## MGAL_10B086930 – Eukaryotic translation initiation factor 3 subunit G in Mytilus galloprovincialis

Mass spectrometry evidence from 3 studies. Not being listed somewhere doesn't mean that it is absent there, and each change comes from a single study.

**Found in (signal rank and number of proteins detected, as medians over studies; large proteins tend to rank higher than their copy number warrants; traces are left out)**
- gill  rank 980 of 3600 (1 study)
- hemocytes  rank 700 of 1100 (1 study)
- oocytes  rank 1200 of 2700 (1 study)